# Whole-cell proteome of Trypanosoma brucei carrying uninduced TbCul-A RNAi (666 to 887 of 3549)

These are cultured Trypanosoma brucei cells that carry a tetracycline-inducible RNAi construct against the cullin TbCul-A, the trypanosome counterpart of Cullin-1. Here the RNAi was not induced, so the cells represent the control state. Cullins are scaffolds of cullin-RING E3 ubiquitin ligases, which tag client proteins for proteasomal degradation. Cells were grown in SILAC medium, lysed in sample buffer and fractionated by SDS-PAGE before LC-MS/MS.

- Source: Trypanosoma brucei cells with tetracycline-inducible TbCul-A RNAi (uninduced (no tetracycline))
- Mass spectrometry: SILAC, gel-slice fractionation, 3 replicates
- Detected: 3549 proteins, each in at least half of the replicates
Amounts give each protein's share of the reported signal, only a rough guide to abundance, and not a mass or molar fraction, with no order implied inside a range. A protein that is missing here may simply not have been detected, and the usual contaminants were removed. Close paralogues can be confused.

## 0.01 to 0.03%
Gene or accession	Protein name
ELO2	Fatty acid elongase 2
HslU1	ATP-dependent protease ATPase subunit HslU1
Tb11.1780	retrotransposon hot spot protein 1 (RHS1, pseudogene), putative
Tb11.v5.0162	proteasome beta 6 subunit
Tb11.v5.0366	hypothetical protein, conserved
Tb11.v5.0540	amino acid transporter 8, putative
Tb11.v5.0616	paraflagellar rod protein, putative
Tb11.v5.0731	65 kDa invariant surface glycoprotein, putative
TB927.1.2750	Uncharacterized protein
TB927.1.3260	Uncharacterized protein
TB927.1.3300	myotubularin, putative,zinc-binding phosphatase, putative
TB927.1.4050	protein phosphatase with EF-Hand domains (PPEF),ser/thr protein phosphatase, putative
TB927.1.420	retrotransposon hot spot protein 5 (RHS5), putative
TB927.1.4830	phospholipase A1 (PLA1)
Tb927.10.10880	ATP-binding cassette protein, putative,ABC transporter, putative,ATPase, putative
Tb927.10.11080	paraflagellar rod protein
Tb927.10.11250	hypothetical protein, conserved
Tb927.10.11310	intraflagellar transport protein IFT55/IFT57, putative (IFT57/55)
Tb927.10.11930	beta-D-hydroxybutyrate dehydrogenase
Tb927.10.13280	hypothetical protein, conserved
Tb927.10.13720	RNA-binding protein, putative (RBP29)
Tb927.10.13860	GPI-anchor transamidase subunit 8 (GPI8)
Tb927.10.1400	hypoxanthine-guanine phosphoribosyltransferase (HGPRT)
Tb927.10.14040	vacuolar ATP synthase subunit c, putative
Tb927.10.1430	hypothetical protein, conserved
Tb927.10.14390	hypothetical protein, conserved
Tb927.10.14530	proteasome regulatory non-ATPase subunit 8,26S proteasome regulatory subunit (Rpn8)
Tb927.10.14700	hypothetical protein, conserved
Tb927.10.14740	hypothetical protein, conserved
Tb927.10.1550	proteasome regulatory non-ATP-ase subunit 5,19S proteasome regulatory subunit (RPN5)
Tb927.10.15520	signal recognition particle protein, putative
Tb927.10.15530	ABC transport system ATP-binding protein, putative
Tb927.10.15720	proteasome regulatory non-ATP-ase subunit 9,19S proteasome regulatory subunit (RPN9)
Tb927.10.180	ATP synthase F1 subunit gamma protein, putative
Tb927.10.2490	glucose-6-phosphate 1-dehydrogenase (G6PD)
Tb927.10.2730	hypothetical protein, conserved
Tb927.10.2810	hypothetical protein, conserved
Tb927.10.2880	calcium channel protein, putative
Tb927.10.3030	proteasome regulatory non-ATPase subunit 11,19S proteasome regulatory subunit, Metallo-peptidase, Clan MP, Family M67 (RPN11)
Tb927.10.3200	U2 splicing auxiliary factor, putative (U2AF35)
Tb927.10.3380	60S acidic ribosomal protein P2, putative
Tb927.10.450	hypothetical protein, conserved
Tb927.10.4610	dolicholphosphate-mannose synthase, putative (DPMS)
Tb927.10.4710	proteasome beta 2 subunit, putative,20S proteasome subunit
Tb927.10.5400	hypothetical protein, conserved
Tb927.10.5950	protein kinase, putative
Tb927.10.6780	vacuolar protein sorting-associated protein 45, putative (VPS45)
Tb927.10.730	ATP synthase, putative
Tb927.10.7690	rib72 protein- like protein
Tb927.10.810	hypothetical protein, conserved
Tb927.10.840	hypothetical protein, conserved
Tb927.10.8640	hypothetical protein, conserved
Tb927.10.8980	hypothetical protein, conserved
Tb927.10.9250	G-actin binding protein, putative,CAP/Srv2p, putative
Tb927.10.9740	proteasome regulatory ATPase subunit 6,19S proteasome regulatory subunit (RPT6)
Tb927.10.9890	hypothetical protein, conserved
Tb927.11.10060	Biotin--acetyl-CoA-carboxylase ligase, putative,biotin--protein ligase, putative
Tb927.11.10090	hypothetical protein, conserved
Tb927.11.10240	hslVU complex proteolytic subunit, putative,hslVU complex proteolytic subunit, threonine peptidase, Clan T(1), family T1B
Tb927.11.10510	ubiquinone biosynthesis methyltransferase, putative
Tb927.11.11000	hypothetical protein, conserved
Tb927.11.11590	eukaryotic translation initiation factor, putative
Tb927.11.12210	hypothetical protein, conserved
Tb927.11.13130	membrane-bound acid phosphatase 1 precursor (MBAP1)
Tb927.11.13920	kinesin-II 85 Kd subunit, putative
Tb927.11.14430	proteasome regulatory non-ATP-ase subunit
Tb927.11.14880	paraflagellar rod component, putative (PFC9)
Tb927.11.14950	zinc finger protein 2 (ZFP2)
Tb927.11.15420	hypothetical protein, conserved
Tb927.11.16030	proteasome regulatory non-ATP-ase subunit 7 (RPN7)
Tb927.11.16110	integrin alpha chain protein, putative
Tb927.11.16400	kinetoplast DNA-associated protein, putative
Tb927.11.16810	dynein light intermediate chain D1bLIC, putative
Tb927.11.16830	Rab-like 5, small G protein (RABL5)
Tb927.11.190	elongation factor, putative
Tb927.11.2270	dynein intermediate chain IC140 (IDA7), putative
Tb927.11.2540	hypothetical protein, conserved
Tb927.11.2670	Nucleoporin (TbNup59)
Tb927.11.2750	hypothetical protein, conserved
Tb927.11.2950	Nucleoporin (TbNup89)
Tb927.11.3220	metacaspase,cysteine peptidase, Clan CD, family C13 (mca1)
Tb927.11.3360	hypothetical protein, conserved
Tb927.11.3500	hypothetical protein, conserved
Tb927.11.3710	hypothetical protein, conserved
Tb927.11.3740	proteasome regulatory ATPase subunit 2 (RPT2)
Tb927.11.3770	hypothetical protein, conserved
Tb927.11.4130	ubiquitin-like protein, putative
Tb927.11.4170	kinetoplastid-specific dual specificity phosphatase, putative
Tb927.11.4860	hypothetical protein, conserved
Tb927.11.4910	predicted ankyrin repeat family protein
Tb927.11.4920	hypothetical protein, conserved
Tb927.11.5300	kinesin, putative,mitotic centromere-associated kinesin, putative (Kif13-3)
Tb927.11.5680	dynein light chain, putative
Tb927.11.6280	pyruvate phosphate dikinase (PPDK)
Tb927.11.6330	6-phosphogluconolactonase (6PGL)
Tb927.11.6610	hypothetical protein, conserved
Tb927.11.7270	proteasome beta 3 subunit, putative (PSB3)
Tb927.11.7740	dynein light chain, putative
Tb927.11.7900	mitochondrial RNA binding protein,RBP16,RNA- binding protein of 16 kDa (RBP16)
Tb927.11.8060	hypothetical protein, conserved
Tb927.11.8160	dynein heavy chain, putative
Tb927.11.9890	signal recognition particle receptor alpha subunit, putative
Tb927.2.2670	histone H4 variant
Tb927.2.3300	65 kDa invariant surface glycoprotein
Tb927.2.3580	transcription elongation factor s-II, putative (TFIIS2-1)
Tb927.2.3800	guide RNA associated protein, GAP1,MRB1-associated protein
Tb927.2.4580	
Tb927.2.4930	esterase, putative
Tb927.2.5270	dynein heavy chain, putative
Tb927.3.1040	hypothetical protein, conserved (pseudogene),hypothetical protein, conserved, interrupted
Tb927.3.1060	hypothetical protein, conserved (pseudogene),hypothetical protein, conserved, interrupted
Tb927.3.1110	flagellar transport protein, putative (PIFTA1)
Tb927.3.1200	hypothetical protein, conserved
Tb927.3.1680	hypothetical protein, conserved
Tb927.3.1920	NOT5 protein (NOT5)
Tb927.3.2090	aminopeptidase P1, putative,metallo-peptidase, Clan MG, Family M24
Tb927.3.2100	hypothetical protein, conserved
Tb927.3.2900	eukaryotic initiation factor 2a, putative
Tb927.3.3130	hypothetical protein, conserved
Tb927.3.3330	heat shock protein 20, putative
Tb927.3.3900	carnitine O-palmitoyltransferase II, putative (CPT II)
Tb927.3.5010	hypothetical protein, conserved
Tb927.3.5020	hypothetical protein, conserved
Tb927.3.5340	Hsc70-interacting protein (Hip), putative
Tb927.3.5370	hypothetical protein, conserved
Tb927.3.5550	Intraflagellar transport protein 27 homolog
Tb927.3.780	proteasome alpha 7 subunit (TbPSA7)
Tb927.4.1330	DNA topoisomerase IB, large subunit
Tb927.4.1540	hypothetical protein, conserved
Tb927.4.1930	RNA-binding protein, putative (EIF3D)
Tb927.4.2060	hypothetical protein, conserved
Tb927.4.2240	hypothetical protein, conserved
Tb927.4.2760	hypothetical protein, conserved
Tb927.4.3060	hypothetical protein, conserved
Tb927.4.360	1,2-Dihydroxy-3-keto-5-methylthiopentene dioxygenase, putative
Tb927.4.410	
Tb927.4.430	proteasome beta 7 subunit
Tb927.4.4490	multidrug resistance protein E,p-glycoprotein (MRPE)
Tb927.4.4690	hypothetical protein, conserved
Tb927.4.5000	hypothetical protein, conserved
Tb927.4.5310	serine/threonine-protein kinase a, putative,protein kinase, putative
Tb927.5.1410	64 kDa invariant surface glycoprotein (ISG64)
Tb927.5.1730	Ecotin-like protein 4
Tb927.5.1820	60S acidic ribosomal protein, putative
Tb927.5.1880	Ecotin-like protein 2
Tb927.5.1930	hypothetical protein, conserved
Tb927.5.2140	regulator of nonsense transcripts UPF1
Tb927.5.2250	hypothetical protein, conserved
Tb927.5.2530	hypothetical protein, conserved
Tb927.5.3170	ribose-phosphate pyrophosphokinase, putative (PRPS5)
Tb927.5.3220	signal peptidase type I, putative
Tb927.5.3450	hypothetical protein, conserved
Tb927.5.3820	aspartate carbamoyltransferase, putative
Tb927.5.940	NADH-dependent fumarate reductase, putative
Tb927.5.950	monothiol glutaredoxin, putative
Tb927.6.1500	alkyl-dihydroxyacetone phosphate synthase (DHAP)
Tb927.6.2090	hypothetical protein, conserved
Tb927.6.2340	hypothetical protein, conserved
Tb927.6.2420	p22 protein precursor
Tb927.6.2550	RNA-binding protein, putative (TRRM2)
Tb927.6.2640	importin alpha subunit, putative (TbKap60)
Tb927.6.2690	ubiquitin carboxyl-terminal hydrolase, putative,cysteine peptidase, Clan CA, family C19, putative
Tb927.6.2860	hypothetical protein, conserved
Tb927.6.3100	hypothetical protein, conserved
Tb927.6.3940	hypothetical protein, conserved
Tb927.6.4390	kinesin, putative
Tb927.6.4740	importin-alpha re-exporter protein, putative,cellular apoptosis susceptibility protein, putative
Tb927.6.4970	serine/arginine-rich protein specific kinase SRPK, putative,protein kinase, putative
Tb927.6.4990	ATP synthase, epsilon chain, putative
Tb927.6.560	cysteine peptidase C (CPC),CPC cysteine peptidase, Clan CA, family C1, Cathepsin B-like (TbcatB)
Tb927.6.630	hypothetical protein, conserved
Tb927.7.1910	pyridoxal phosphate containing glycine decarboxylase, putative (GCVP)
Tb927.7.1920	paraflagellar rod component, putative (PFC5)
Tb927.7.2500	proteasome regulatory ATPase subunit 1
Tb927.7.2550	proteasome regulatory ATPase subunit 5 (RPT5)
Tb927.7.2570	guide RNA associated protein, GAP2
Tb927.7.3040	hypothetical protein, conserved
Tb927.7.3630	TPR-repeat-containing chaperone protein DNAJ, putative
Tb927.7.4910	hypothetical protein, conserved
Tb927.7.5340	hypothetical protein, conserved
Tb927.7.5660	hypothetical protein, conserved
Tb927.7.6280	hypothetical protein, conserved
Tb927.7.6360	histone H2A variant (h2aZ)
Tb927.7.6890	hypothetical protein, conserved
Tb927.7.920	dynein heavy chain, putative
Tb927.8.1190	hypothetical protein, conserved
Tb927.8.1210	hypothetical protein, conserved
Tb927.8.1960	hypothetical protein, conserved
Tb927.8.2280	hypothetical protein, conserved
Tb927.8.2460	hypothetical protein, conserved
Tb927.8.2740	mitochondrial RNA binding protein (TbRBP38)
Tb927.8.3100	coronin, putative (CRN12)
Tb927.8.3690	isocitrate dehydrogenase
Tb927.8.3790	paraflagellar rod component, putative (PFC2)
Tb927.8.4210	hypothetical protein, conserved
Tb927.8.4890	endoplasmic reticulum oxidoreductin, putative,pol-associated gene 1
Tb927.8.5250	coatomer delta subunit, putative,delta-COP, putative,delta-coat protein, putative
Tb927.8.5330	tyrosyl/methionyl-tRNA synthetase, putative
Tb927.8.5600	transaldolase, putative
Tb927.8.5760	hypothetical protein, conserved
Tb927.8.5880	eukaryotic translation initiation factor 1A, putative
Tb927.8.7400	RNA polymerase IIA largest subunit (RPB1)
Tb927.8.7610	amino acid transporter 1, putative (AATP1)
Tb927.8.7970	hypothetical protein
Tb927.8.8200	hypothetical protein, conserved
Tb927.9.10010	chaperone protein DNAj, putative
Tb927.9.11100	protein kinase A catalytic subunit isoform 1,protein kinase A catalytic subunit (PKAC1)
Tb927.9.11310	unspecified product
Tb927.9.11600	unspecified product (gim5B)
Tb927.9.12070	hypothetical protein, conserved
Tb927.9.13510	Poly(A)-specific ribonuclease PARN-3
Tb927.9.14240	Nucleoporin (Nup82)
Tb927.9.14480	dynein-associated protein, putative
Tb927.9.15360	40S ribosomal protein S6, putative
Tb927.9.1750	hypothetical protein, conserved
Tb927.9.1880	hypothetical protein, conserved
Tb927.9.2010	kynureninase, putative
Tb927.9.3770	hypothetical protein, conserved
Tb927.9.5730	nucleosome assembly protein-like protein
Tb927.9.7550	adenylosuccinate lyase, putative (ASL)
Tb927.9.9060	Lsm12 protein, putative
Tb927.9.9670	proteasome alpha 1 subunit, putative,20S proteasome subunit alpha-6, (putative) (TbPSA6)